Rabepk Rab9 effector protein with kelch motifs in Rattus norvegicus [Q4V8F4]

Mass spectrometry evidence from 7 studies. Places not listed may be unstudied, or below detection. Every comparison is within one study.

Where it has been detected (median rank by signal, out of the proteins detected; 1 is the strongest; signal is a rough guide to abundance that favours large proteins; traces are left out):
lateral septum	#2500 of 3800 (1 study)
PC12 cells	#2700 of 3900 (1 study)
INS-1E cells	#4600 of 10000 (1 study)
kidney	#4500 of 7600 (2 studies, 4200 to 4900)

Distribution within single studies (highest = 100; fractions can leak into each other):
fractions of INS-1E cells: cytoplasm 100, whole 34

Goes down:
angiotumoroid (tumor cells plus microvascular fragments) vs tumor cell spheroid [angiotumoroids of primary rat breast tumor cells co-cultured with adipose-derived microvascular fragments in low-attachment culture vs spheroids of primary rat breast tumor cells grown in low-attachment culture]: 1.9× (n=4)
bile acid diet (1% w/w, 10 days) vs control diet [colonic epithelial cells isolated from male Wistar Munich rats]: 1.3× (n=5)

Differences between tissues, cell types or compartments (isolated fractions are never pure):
cytoplasm vs total lysate [Rattus norvegicus INS-1E cells]: 2.3× higher (n=3)